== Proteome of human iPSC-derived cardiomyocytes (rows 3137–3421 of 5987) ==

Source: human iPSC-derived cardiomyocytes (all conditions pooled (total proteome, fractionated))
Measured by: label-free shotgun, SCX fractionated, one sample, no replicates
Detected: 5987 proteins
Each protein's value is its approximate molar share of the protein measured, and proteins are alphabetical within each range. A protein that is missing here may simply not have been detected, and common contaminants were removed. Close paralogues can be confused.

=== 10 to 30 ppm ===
Aladin (AAAS); Angiotensin-converting enzyme 2 (ACE2); Acyl-CoA synthetase short-chain family member 3, mitochondrial (ACSS3); Alpha-protein kinase 3 (ALPK3); Amyloid-beta precursor protein (APP); Bromodomain adjacent to zinc finger domain protein 1A (BAZ1A); Biogenesis of lysosome-related organelles complex 1 subunit 1 (BLOC1S1); Cilia- and flagella-associated protein 57 (CFAP57); Clustered mitochondria homolog (CLUH); CCR4-NOT transcription complex subunit 9 (CNOT9); Dedicator of cytokinesis protein 7 (DOCK7); Endothelin-converting enzyme 1 (ECE1); Protein FAM114A2 (FAM114A2); Formin-binding protein 1 (FNBP1); GTP cyclohydrolase 1 feedback regulatory protein (GCHFR); Golgin subfamily B member 1 (GOLGB1); Gasdermin-E (GSDME); General transcription factor 3C polypeptide 5 (GTF3C5); Potassium/sodium hyperpolarization-activated cyclic nucleotide-gated channel 4 (HCN4); Leucine-rich repeat and guanylate kinase domain-containing protein (LRGUK); Latent-transforming growth factor beta-binding protein 1 (LTBP1); Mevalonate kinase (MVK); GPI ethanolamine phosphate transferase 3, catalytic subunit (PIGO); Phosphatidylinositol 4,5-bisphosphate 3-kinase catalytic subunit alpha isoform (PIK3CA); Xaa-Arg dipeptidase (PM20D2); Exopolyphosphatase PRUNE1 (PRUNE1); Retinoic acid receptor alpha (RARA); Ras-related protein R-Ras (RRAS); SH2 domain-containing adapter protein B (SHB); N-lysine methyltransferase SMYD2 (SMYD2).
Tubulin-specific chaperone cofactor E-like protein (TBCEL); Thrombospondin-1 (THBS1); Transmembrane protein 163 (TMEM163); Torsin-1A (TOR1A); Testis-specific protein 10-interacting protein (TSGA10IP); Tetratricopeptide repeat protein 17 (TTC17); E3 ubiquitin-protein ligase UBR3 (UBR3); Ubiquitin carboxyl-terminal hydrolase 15 (USP15); von Willebrand factor A domain-containing protein 8 (VWA8).

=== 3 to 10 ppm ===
AP2-associated protein kinase 1 (AAK1); Putative ATP-binding cassette sub-family A member 11 (ABCA11P); Lysophosphatidic acid phosphatase type 6 (ACP6); Disintegrin and metalloproteinase domain-containing protein 10 (ADAM10); Adenylosuccinate synthetase isozyme 2 (ADSS2); Adipocyte enhancer-binding protein 1 (AEBP1); Rabankyrin-5 (ANKFY1); Ankyrin repeat domain-containing protein 36C (ANKRD36C); Anoctamin-6 (ANO6); AP-2 complex subunit sigma (AP2S1); RNA helicase aquarius (AQR); ADP-ribosylation factor 6 (ARF6); Arfaptin-1 (ARFIP1).
Rho guanine nucleotide exchange factor 7 (ARHGEF7); E3 ubiquitin-protein ligase ARIH1 (ARIH1); ADP-ribosylation factor-like protein 2-binding protein (ARL2BP); Phospholipid-transporting ATPase IH (ATP11A); V-type proton ATPase subunit S1 (ATP6AP1); Tyrosine-protein kinase BAZ1B (BAZ1B); B-cell CLL/lymphoma 7 protein family member B (BCL7B); BH3-interacting domain death agonist (BID); Ribosome biogenesis protein BOP1 (BOP1); Ester hydrolase C11orf54 (C11orf54); Calretinin (CALB2); Calcium/calmodulin-dependent protein kinase type II subunit alpha (CAMK2A); Coiled-coil domain-containing protein 125 (CCDC125).
Coiled-coil domain-containing protein 134 (CCDC134); Coiled-coil domain-containing protein 158 (CCDC158); Mitochondrial potassium channel (CCDC51); Cyclin-Y (CCNY); Anaphase-promoting complex subunit CDC26 (CDC26); Cyclin-dependent kinase 1 (CDK1); Cardiac-enriched FHL2-interacting protein (CEFIP); Craniofacial development protein 1 (CFDP1); Cingulin-like protein 1 (CGNL1); Charged multivesicular body protein 2a (CHMP2A); Creatine kinase U-type, mitochondrial (CKMT1A); CCR4-NOT transcription complex subunit 1 (CNOT1); Cytochrome c oxidase assembly factor 1 homolog (COA1).
Cordon-bleu protein-like 1 (COBLL1); Atypical kinase COQ8A, mitochondrial (COQ8A); Carnitine O-palmitoyltransferase 1, liver isoform (CPT1A); Carnitine O-palmitoyltransferase 1, muscle isoform (CPT1B); Inactive carboxypeptidase-like protein X2 (CPXM2); Crooked neck-like protein 1 (CRNKL1); Casein kinase I isoform epsilon (CSNK1E); Transcriptional repressor CTCF (CTCF); Spliceosome-associated protein CWC27 homolog (CWC27); Dachshund homolog 2 (DACH2); mRNA-decapping enzyme 1A (DCP1A); DCN1-like protein 5 (DCUN1D5); DET1- and DDB1-associated protein 1 (DDA1).
Probable ATP-dependent RNA helicase DDX47 (DDX47); Death-inducer obliterator 1 (DIDO1); Divergent protein kinase domain 2A (DIPK2A); Delta-like protein 1 (DLL1); DnaJ homolog subfamily B member 12 (DNAJB12); Dipeptidyl peptidase 9 (DPP9); Dystonin (DST); D-aminoacyl-tRNA deacylase 1 (DTD1); Dystrotelin (DYTN); Enhancer of mRNA-decapping protein 3 (EDC3); Elongation factor-like GTPase 1 (EFL1); Zinc phosphodiesterase ELAC protein 2 (ELAC2); Bifunctional epoxide hydrolase 2 (EPHX2).
Epidermal growth factor receptor substrate 15 (EPS15); Endoplasmic reticulum aminopeptidase 1 (ERAP1); Erlin-1 (ERLIN1); Exocyst complex component 1 (EXOC1); Exocyst complex component 8 (EXOC8); Exosome complex component RRP42 (EXOSC7); Exostosin-like 2 (EXTL2); Acyl-CoA (8-3)-desaturase (FADS1); Constitutive coactivator of PPAR-gamma-like protein 1 (FAM120A); Protein FAM177A1 (FAM177A1); FAST kinase domain-containing protein 2, mitochondrial (FASTKD2); Peptidyl-prolyl cis-trans isomerase FKBP14 (FKBP14); Peptidyl-prolyl cis-trans isomerase FKBP7 (FKBP7).
Putative uncharacterized protein FRMD6-AS1 (FRMD6-AS1); Galactocerebrosidase (GALC); Galactose-1-phosphate uridylyltransferase (GALT); GTPase-activating protein and VPS9 domain-containing protein 1 (GAPVD1); Glutamyl-tRNA(Gln) amidotransferase subunit B, mitochondrial (GATB); Golgi to ER traffic protein 4 homolog (GET4); Glutathione hydrolase 7 (GGT7); Mannose-1-phosphate guanylyltransferase catalytic subunit beta (GMPPB); Golgin subfamily A member 7 (GOLGA7); Golgin subfamily A member 8S (GOLGA8S); Glutamate receptor 1 (GRIA1); GTP-binding protein 10 (GTPBP10); Glycogenin-2 (GYG2).
HBS1-like protein (HBS1L); Iron-sulfur cluster co-chaperone protein HscB (HSCB); Isoamyl acetate-hydrolyzing esterase 1 homolog (IAH1); Intermediate filament family orphan 2 (IFFO2); U3 small nucleolar ribonucleoprotein protein IMP3 (IMP3); Importin-4 (IPO4); Immunity-related GTPase family Q protein (IRGQ); Ubiquitin-like protein ISG15 (ISG15); Integral membrane protein 2B (ITM2B); Junctional adhesion molecule C (JAM3); Bifunctional arginine demethylase and lysyl-hydroxylase JMJD6 (JMJD6); Lysine-specific demethylase 3B (KDM3B); Uncharacterized protein KIAA2013 (KIAA2013).
Kinesin-like protein KIF11 (KIF11); Kinesin light chain 4 (KLC4); Laminin subunit alpha-5 (LAMA5); Ragulator complex protein LAMTOR4 (LAMTOR4); La-related protein 7 (LARP7); Lipid droplet-associated hydrolase (LDAH); Low-density lipoprotein receptor (LDLR); Inner nuclear membrane protein Man1 (LEMD3); Galectin-3 (LGALS3); Lethal(2) giant larvae protein homolog 1 (LLGL1); Acyl-CoA:lysophosphatidylglycerol acyltransferase 1 (LPGAT1); Leucine-rich repeat-containing protein 40 (LRRC40); Leucine-rich repeat-containing protein 74A (LRRC74A).
Protein LSM12 (LSM12); U6 snRNA-associated Sm-like protein LSm5 (LSM5); Leucine zipper transcription factor-like protein 1 (LZTFL1); Cation-dependent mannose-6-phosphate receptor (M6PR); Macoilin (MACO1); MAP7 domain-containing protein 1 (MAP7D1); Serine/threonine-protein kinase MARK2 (MARK2); Mapk-regulated corepressor-interacting protein 1 (MCRIP1); Mediator of RNA polymerase II transcription subunit 22 (MED22); 12S rRNA N(4)-cytidine methyltransferase METTL15 (METTL15); Protein-L-histidine N-pros-methyltransferase (METTL9); MMS19 nucleotide excision repair protein homolog (MMS19); Helicase MOV-10 (MOV10).
Metastasis-associated protein MTA2 (MTA2); Mitochondrial ubiquitin ligase activator of NFKB 1 (MUL1); Max-interacting protein 1 (MXI1); Myosin light chain kinase, smooth muscle (MYLK); Asparaginyl-tRNA synthetase (NARS2); RNA cytidine acetyltransferase (NAT10); Negative elongation factor A (NELFA); Negative elongation factor E (NELFE); Ribosome quality control complex subunit NEMF (NEMF); Protein Niban 2 (NIBAN2); Protein Niban 3 (NIBAN3); Nucleoside diphosphate kinase 3 (NME3); Nucleolar protein 6 (NOL6).
Nitric oxide synthase-interacting protein (NOSIP); Ribosyldihydronicotinamide dehydrogenase [quinone] (NQO2); Cytosolic 5'-nucleotidase 3A (NT5C3A); 5'-nucleotidase domain-containing protein 3 (NT5DC3); Uridine diphosphate glucose pyrophosphatase NUDT14 (NUDT14); Acyl-coenzyme A diphosphatase NUDT19 (NUDT19); FMR1-interacting protein NUFIP2 (NUFIP2); Nuclear pore complex protein Nup88 (NUP88); Ornithine aminotransferase, mitochondrial (OAT); Oxysterol-binding protein 1 (OSBP); tRNA N6-adenosine threonylcarbamoyltransferase, mitochondrial (OSGEPL1); Serine/threonine-protein kinase PAK 4 (PAK4); Paralemmin-1 (PALM).
Bifunctional 3'-phosphoadenosine 5'-phosphosulfate synthase 1 (PAPSS1); Protein mono-ADP-ribosyltransferase PARP14 (PARP14); Pyruvate carboxylase, mitochondrial (PC); 2',5'-phosphodiesterase 12 (PDE12); All trans-polyprenyl-diphosphate synthase PDSS2 (PDSS2); Peroxisomal biogenesis factor 3 (PEX3); Putative phospholipase B-like 2 (PLBD2); 1-phosphatidylinositol 4,5-bisphosphate phosphodiesterase beta-3 (PLCB3); Podocalyxin (PODXL); Protein O-glucosyltransferase 3 (POGLUT3); DNA polymerase beta (POLB); DNA-directed RNA polymerases I and III subunit RPAC1 (POLR1C); DNA-directed RNA polymerase II subunit RPB1 (POLR2A).
DNA-directed RNA polymerase II subunit RPB7 (POLR2G); Protein O-mannose kinase (POMK); Amidophosphoribosyltransferase (PPAT); Liprin-beta-1 (PPFIBP1); Serine/threonine-protein phosphatase 2A 56 kDa regulatory subunit gamma isoform (PPP2R5C); Poliovirus receptor (PVR); Ras-related protein Rab-24 (RAB24); Rab GTPase-activating protein 1 (RABGAP1); Ran-binding protein 17 (RANBP17); RNA-binding protein 15 (RBM15); Receptor expression-enhancing protein 3 (REEP3); Rab-interacting lysosomal protein (RILP); RILP-like protein 1 (RILPL1).
E3 ubiquitin-protein ligase BRE1A (RNF20); Aminopeptidase RNPEPL1 (RNPEPL1); RNA polymerase II-associated protein 3 (RPAP3); Ribosomal protein S6 kinase alpha-3 (RPS6KA3); GTP-binding protein RAD (RRAD); RRP12-like protein (RRP12); Ribosomal RNA-processing protein 7 homolog A (RRP7A); RNA polymerase-associated protein RTF1 homolog (RTF1); SAM and SH3 domain-containing protein 3 (SASH3); Retinoid-inducible serine carboxypeptidase (SCPEP1); Syndecan-2 (SDC2); Protein transport protein Sec16A (SEC16A); Protein transport protein Sec24D (SEC24D).
Nucleoporin SEH1 (SEH1L); Endophilin-A3 (SH3GL3); Protein shortage in chiasmata 1 ortholog (SHOC1); Paired amphipathic helix protein Sin3a (SIN3A); Proton-coupled zinc antiporter SLC30A9, mitochondrial (SLC30A9); Mothers against decapentaplegic homolog 2 (SMAD2); Stromal membrane-associated protein 1 (SMAP1); Sphingomyelin phosphodiesterase 4 (SMPD4); Histone-lysine N-methyltransferase SMYD3 (SMYD3); U4/U6.U5 small nuclear ribonucleoprotein 27 kDa protein (SNRNP27); Sorting nexin-27 (SNX27); Protein spire homolog 2 (SPIRE2); SPRY domain-containing protein 7 (SPRYD7).
Serine palmitoyltransferase 1 (SPTLC1); SRSF protein kinase 1 (SRPK1); Striatin-interacting protein 2 (STRIP2); SURP and G-patch domain-containing protein 1 (SUGP1); Surfeit locus protein 1 (SURF1); TGF-beta-activated kinase 1 and MAP3K7-binding protein 1 (TAB1); Transforming acidic coiled-coil-containing protein 2 (TACC2); Transcription initiation factor TFIID subunit 7 (TAF7); TBC1 domain family member 17 (TBC1D17); TBC1 domain family member 4 (TBC1D4); Trichohyalin-like protein 1 (TCHHL1); Testis-expressed protein 2 (TEX2); Alpha-globin transcription factor CP2 (TFCP2).
Thimet oligopeptidase (THOP1); Cytotoxic granule associated RNA binding protein TIA1 (TIA1); Fructose-2,6-bisphosphatase TIGAR (TIGAR); Transmembrane protein 214 (TMEM214); Transmembrane protein 40 (TMEM40); Mechanosensitive cation channel TMEM63B (TMEM63B); Tetratricopeptide repeat protein 7B (TTC7B); Gamma-tubulin complex component 2 (TUBGCP2); Dolichyl-diphosphooligosaccharide--protein glycosyltransferase subunit TUSC3 (TUSC3); Alpha-taxilin (TXLNA); Thioredoxin domain-containing protein 15 (TXNDC15); Thioredoxin domain-containing protein 9 (TXNDC9); Ubiquitin-associated protein 2 (UBAP2).
Ubiquitin-conjugating enzyme E2 C (UBE2C); Upstream-binding protein 1 (UBP1); UBX domain-containing protein 6 (UBXN6); Vacuolar protein sorting-associated protein 26B (VPS26B); WD repeat and FYVE domain-containing protein 1 (WDFY1); Pre-mRNA-splicing factor SYF1 (XAB2); Exportin-5 (XPO5); Zinc finger CCCH domain-containing protein 11A (ZC3H11A); Zinc finger CCCH domain-containing protein 18 (ZC3H18); Zinc finger CCCH-type with G patch domain-containing protein (ZGPAT); Zinc finger MYM-type protein 3 (ZMYM3); Zinc finger protein 571 (ZNF571).